# Midgut proteins of ivermectin-susceptible Rhipicephalus microplus cattle ticks

The midgut was dissected from ticks of a strain of the southern cattle tick Rhipicephalus microplus that is still susceptible to ivermectin. Ivermectin is a macrocyclic lactone that opens glutamate-gated chloride channels in invertebrate nerve and muscle, causing paralysis. The tick midgut takes up and digests the host's blood meal inside its epithelial cells. Proteins were identified against a tick sequence database, so host blood proteins were not searched for.

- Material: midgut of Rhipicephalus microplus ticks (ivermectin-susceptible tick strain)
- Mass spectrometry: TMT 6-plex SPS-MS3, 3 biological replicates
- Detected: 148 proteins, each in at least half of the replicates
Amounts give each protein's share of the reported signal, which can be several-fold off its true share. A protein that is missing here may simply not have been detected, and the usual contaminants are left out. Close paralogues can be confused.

Rank	Gene or accession	Description	Matched species	Share (%)
1	IscW_ISCW012082	Aldehyde dehydrogenase, putative	Ixodes scapularis	7.4
2	A0A023FM29	Putative chaperonin subunit ixodes scapularis chaperonin subunit	Amblyomma cajennense	6.7
3	A0A4D5RBY2	Putative 14-3-3 protein zeta multifunctional 14-3-3 family chaperone	Ixodes scapularis	5.4
4	LOC8053920	myosin heavy chain, muscle isoform X4	Ixodes scapularis	4.3
5	Q4PM40	40S ribosomal protein S27a	Ixodes scapularis	4.1
6	LOC8024680	Adenosylhomocysteinase	Ixodes scapularis	3.6
7	LOC8053161	60S acidic ribosomal protein P1	Ixodes scapularis	3.3
8	A0A4D5S2H4	Putative calmodulin isoform x1	Ixodes scapularis	2.8
9	LOC8043622	translation elongation factor 2	Ixodes scapularis	2.6
10	A0A023GJM1	Putative multifunctional chaperone ixodes scapularis multifunctional chaperone	Amblyomma triste	2.4
11	LOC8041558	Heat shock protein 83	Ixodes scapularis	2.2
12	LOC8027393	actin-5C	Ixodes scapularis	2.1
13	A0A4D5RXB2	Catalase	Ixodes scapularis	2
14	LOC8051659	endoplasmic reticulum chaperone BiP	Ixodes scapularis	1.9
15	8050438	10 kDa heat shock protein, mitochondrial	Ixodes scapularis	1.6
16	A0A4D5RZV2	Putative dehydrogenase	Ixodes scapularis	1.6
17	IscW_ISCW000012	Spectrin alpha chain, putative	Ixodes scapularis	1.5
18	LOC8035179	Elongation factor 1-alpha	Ixodes scapularis	1.5
19	LOC8033659	Aldehyde dehydrogenase (NAD(+))	Ixodes scapularis	1.5
20	8044130	Tubulin alpha chain	Ixodes scapularis	1.4
21	A0A023GP35	Putative elongation factor 1 beta/delta chain ixodes scapularis elongation factor 1 beta/delta chain	Amblyomma triste	1.4
22	IscW_ISCW017666	2-phospho-D-glycerate hydro-lyase	Ixodes scapularis	1.2
23	8030270	60S acidic ribosomal protein P0	Ixodes scapularis	1.2
24	IscW_ISCW007146	RNA-binding protein musashi, putative	Ixodes scapularis	1.1
25	IscW_ISCW021350	DNA replication factor/protein phosphatase inhibitor SET/SPR-2, putative	Ixodes scapularis	1.1
26	IscW_ISCW016446	Paramyosin, putative	Ixodes scapularis	1.1
27	LOC8030084	Dynein light chain	Ixodes scapularis	1
28	A0A023FQU2	Putative cytochrome c ixodes scapularis cytochrome c	Amblyomma cajennense	1
29	LOC8030880	tropomyosin isoform X8	Ixodes scapularis	1
30	8026892	Tubulin beta chain	Ixodes scapularis	0.94
31	IscW_ISCW011371	Fructose-bisphosphate aldolase	Ixodes scapularis	0.91
32	A0A4D5RFL1	Putative myosin alkali light chain protein	Ixodes scapularis	0.87
33	IscW_ISCW012509	ATP synthase subunit beta	Ixodes scapularis	0.84
34	LOC8051027	Isocitrate dehydrogenase	Ixodes scapularis	0.82
35	LOC8035199	troponin C	Ixodes scapularis	0.8
36	IscW_ISCW012475	Enoyl-CoA hydratase, putative	Ixodes scapularis	0.8
37	A0A6M2CGM4	Putative cathepsin b endopeptidase ixodes scapularis cathepsin b endopeptidase	Rhipicephalus microplus	0.78
38	8039213	ATP synthase subunit alpha	Ixodes scapularis	0.77
39	A0A023GEV1	Putative cytochrome b5 ixodes scapularis cytochrome b5 ixodes pacificus cytochrome b5	Amblyomma triste	0.74
40	LOC8027107	heat shock 70 kDa protein cognate 4	Ixodes scapularis	0.65
41	8043087	RNA binding motif-containing protein, putative	Ixodes scapularis	0.61
42	IscW_ISCW011438	RNA-binding protein musashi, putative	Ixodes scapularis	0.6
43	IscW_ISCW002099	Glycine cleavage system H protein	Ixodes scapularis	0.55
44	LOC115327910	Histone H2B	Ixodes scapularis	0.55
45	A0A4D5RK31	Putative cysteine s-methyltransferase 3	Ixodes scapularis	0.55
46	LOC8053417	Glucosamine-6-phosphate isomerase	Ixodes scapularis	0.52
47	8037869	Protein disulfide-isomerase	Ixodes scapularis	0.52
48	A0A4D5S5T2	Serine hydroxymethyltransferase	Ixodes scapularis	0.49
49	IscW_ISCW017703	CNDP dipeptidase, putative	Ixodes scapularis	0.49
50	LOC8035330	proteasome activator complex subunit 3 isoform X2	Ixodes scapularis	0.49
51	8023438	Heat shock protein, putative	Ixodes scapularis	0.46
52	LOC8026854	putative aminopeptidase W07G4.4	Ixodes scapularis	0.46
53	LOC8041684	GTP-binding nuclear protein	Ixodes scapularis	0.43
54	LOC8024599	Inosine-5'-monophosphate dehydrogenase	Ixodes scapularis	0.43
55	LOC115318705	40S ribosomal protein SA	Ixodes scapularis	0.41
56	A0A4D5RBA2	Putative ras-related protein rab-1a	Ixodes scapularis	0.4
57	LOC8050454	Histone H2A	Ixodes scapularis	0.38
58	A0A4D5RPS1	Putative heat shock 70 kDa protein	Ixodes scapularis	0.37
59	LOC8035390	Triosephosphate isomerase	Ixodes scapularis	0.35
60	LOC8024121	D-3-phosphoglycerate dehydrogenase	Ixodes scapularis	0.35
61	LOC8028863	Malate dehydrogenase	Ixodes scapularis	0.33
62	LOC8050439	heat shock protein 60A	Ixodes scapularis	0.32
63	Q64K74	Calreticulin	Ixodes scapularis	0.32
64	LOC8024240	Ribosomal protein	Ixodes scapularis	0.32
65	IscW_ISCW015864	RNA helicase	Ixodes scapularis	0.32
66	IscW_ISCW023506	Transaldolase	Ixodes scapularis	0.31
67	LOC8052995	Glutamine amidotransferase	Ixodes scapularis	0.3
68	Q4PM16	60S ribosomal protein L23	Ixodes scapularis	0.3
69	LOC8024167	plasminogen activator inhibitor 1 RNA-binding protein	Ixodes scapularis	0.29
70	LOC8030709	Histone H4	Ixodes scapularis	0.28
71	LOC8036371	Vinculin	Ixodes scapularis	0.28
72	LOC115318356	AIR carboxylase	Ixodes scapularis	0.28
73	LOC115327205	myosin heavy chain, non-muscle isoform X2	Ixodes scapularis	0.27
74	A0A4D5RXJ3	Proteasome subunit alpha type	Ixodes scapularis	0.26
75	LOC115317914	estradiol 17-beta-dehydrogenase 8-like	Ixodes scapularis	0.26
76	A0A023GPH3	Putative midgut cysteine proteinase ixodes scapularis midgut cysteine proteinase	Amblyomma triste	0.26
77	LOC115320171	40S ribosomal protein S3-A-like	Ixodes scapularis	0.24
78	8053012	Glyceraldehyde-3-phosphate dehydrogenase	Ixodes scapularis	0.23
79	LOC8052898	Tubulin alpha chain	Ixodes scapularis	0.22
80	A0A4D5RE43	Putative methylenetetrahydrofolate dehydrogenase/methylenetetrahydrofolate cyclohydrolase	Ixodes scapularis	0.22
81	A0A023GMN3	Putative transcription factor s-ii ixodes scapularis transcription factor s-ii	Amblyomma triste	0.22
82	A0A4D5S1P6	Putative phosphatidylethanolamine-binding protein 1	Ixodes scapularis	0.22
83	LOC8030792	40S ribosomal protein S3a	Ixodes scapularis	0.22
84	A0A4D5RLY8	5-aminoimidazole-4-carboxamide ribonucleotide formyltransferase	Ixodes scapularis	0.21
85	A0A4D5RZ81	Putative ca2+-binding actin-bundling protein	Ixodes scapularis	0.21
86	8029422	Ribosomal protein L7-like	Ixodes scapularis	0.21
87	LOC8028677	heterogeneous nuclear ribonucleoprotein Q	Ixodes scapularis	0.18
88	A0A4D5RHE7	Probable methylmalonate-semialdehyde dehydrogenase [acylating], mitochondrial	Ixodes scapularis	0.18
89	8040066	40S ribosomal protein S5	Ixodes scapularis	0.18
90	LOC8052010	60S ribosomal protein L12	Ixodes scapularis	0.18
91	A0A023GHC5	Putative 20-hydroxysteroid dehydrogenase ixodes scapularis 20-hydroxysteroid dehydrogenase	Amblyomma triste	0.17
92	LOC8038634	filamin-A	Ixodes scapularis	0.17
93	A0A4D5RMP6	ADP/ATP translocase	Ixodes scapularis	0.16
94	LOC115331138	peroxiredoxin-6-like	Ixodes scapularis	0.15
95	A0A4D5S254	Endophilin-A	Ixodes scapularis	0.13
96	A0A4D5S6C7	Putative succinyl-coa synthetase beta subunit	Ixodes scapularis	0.13
97	A0A4D5RG37	Vesicle-fusing ATPase	Ixodes scapularis	0.12
98	LOC8028632	40S ribosomal protein S2	Ixodes scapularis	0.12
99	8027821	Isocitrate dehydrogenase	Ixodes scapularis	0.12
100	8024633	Protein disulfide-isomerase	Ixodes scapularis	0.11
101	A0A4D5RUQ1	Putative g protein	Ixodes scapularis	0.11
102	LOC8028252	26S proteasome regulatory subunit RPN11	Ixodes scapularis	0.11
103	LOC8038996	Annexin	Ixodes scapularis	0.11
104	LOC8039070	Heat shock protein 83	Ixodes scapularis	0.11
105	LOC8028895	U6 snRNA-associated Sm-like protein LSm7	Ixodes scapularis	0.1
106	LOC8051554	endoplasmic reticulum resident protein 29	Ixodes scapularis	0.1
107	LOC8031584	Clathrin heavy chain	Ixodes scapularis	0.099
108	IscW_ISCW023883	40S ribosomal protein S10	Ixodes scapularis	0.094
109	LOC115325241	CCT-alpha	Ixodes scapularis	0.093
110	LOC8027873	3'(2'),5'-bisphosphate nucleotidase 1 isoform X1	Ixodes scapularis	0.093
111	A0A4D5RXB0	Phosphoenolpyruvate carboxykinase (GTP)	Ixodes scapularis	0.092
112	8052028	60S ribosomal protein L5	Ixodes scapularis	0.089
113	IscW_ISCW017361	40S ribosomal protein S12	Ixodes scapularis	0.086
114	LOC115326223	CCT-beta	Ixodes scapularis	0.084
115	LOC8023688	Sorting nexin	Ixodes scapularis	0.082
116	LOC8035919	26S proteasome regulatory subunit 6B	Ixodes scapularis	0.081
117	A0A4D5RJ24	Putative insulin-like growth factor 2 mrna-binding protein 1 isoform x2	Ixodes scapularis	0.068
118	A0A4D5RLJ6	Putative ribosomal protein s16	Ixodes scapularis	0.062
119	A0A4D5RL55	Putative vesicle amine transport protein isoform x1	Ixodes scapularis	0.058
120	LOC115319911	Dolichyl-diphosphooligosaccharide--protein glycotransferase	Ixodes scapularis	0.057
121	A0A4D5RB18	Proteasome subunit alpha type	Ixodes scapularis	0.052
122	Q4PM61	Putative ubiquitin-conjugating enzyme	Ixodes scapularis	0.052
123	A0A023G3A2	Putative organic cation/carnitine transporter ixodes scapularis organic cation/carnitine transporter	Amblyomma triste	0.048
124	IscW_ISCW015731	40S ribosomal protein S7	Ixodes scapularis	0.044
125	IscW_ISCW010282	RAS protein, putative	Ixodes scapularis	0.044
126	LOC115328920	Histone H2A	Ixodes scapularis	0.043
127	LOC8026527	Sodium/potassium-transporting ATPase subunit alpha	Ixodes scapularis	0.041
128	8041878	40S ribosomal protein S14, putative	Ixodes scapularis	0.038
129	A0A4D5S0I9	Putative spliceosome rna helicase ddx39b	Ixodes scapularis	0.037
130	IscW_ISCW017360	Eukaryotic translation initiation factor 2 subunit 1	Ixodes scapularis	0.036
131	LOC8041844	aldehyde dehydrogenase, mitochondrial	Ixodes scapularis	0.035
132	IscW_ISCW010110	Eukaryotic peptide chain release factor subunit 1	Ixodes scapularis	0.035
133	LOC115309468	Proteasome subunit alpha type	Ixodes scapularis	0.033
134	LOC115330461	Oleoyl-[acyl-carrier-protein] hydrolase	Ixodes scapularis	0.033
135	IscW_ISCW014678	Dimethylaniline monooxygenase	Ixodes scapularis	0.028
136	A0A4D5S417	3'-phosphoadenosine-5'-phosphosulfate synthase	Ixodes scapularis	0.027
137	IscW_ISCW008709	Chaperonin complex component, TCP-1 delta subunit, putative	Ixodes scapularis	0.027
138	LOC8027276	H(+)-transporting two-sector ATPase	Ixodes scapularis	0.025
139	8041034	RAS, putative	Ixodes scapularis	0.024
140	A0A023FZF3	Putative prolyl endopeptidase ixodes scapularis prolyl endopeptidase	Amblyomma parvum	0.022
141	IscW_ISCW021850	Thioredoxin domain-containing protein	Ixodes scapularis	0.021
142	LOC8032951	Calcium-transporting ATPase	Ixodes scapularis	0.015
143	LOC115323153	twitchin	Ixodes scapularis	0.015
144	LOC8023108	Multifunctional fusion protein	Ixodes scapularis	0.014
145	LOC115314917	transketolase-like protein 2 isoform X2	Ixodes scapularis	0.0097
146	A0A4D5S0Q1	Aconitate hydratase, mitochondrial	Ixodes scapularis	0.0087
147	A0A4D5RWA4	Putative 26s proteasome regulatory complex atpase rpt5	Ixodes scapularis	0.0073
148	A0A023FLS2	Putative processing peptidase beta subunit ixodes scapularis processing peptidase beta subunit	Amblyomma cajennense	0.0058

Chaperones, 14-3-3, translation factors and ribosomal proteins rank high, together with detoxifying enzymes such as aldehyde dehydrogenase and catalase, and the digestive protease cathepsin B also appears. Myosin heavy chain, paramyosin, tropomyosin and troponin C probably come from the muscle layer that surrounds the gut. Many entries are named after their Ixodes scapularis homologues because the R. microplus proteins are poorly annotated. Values are each protein's share of the total intensity, not absolute amounts.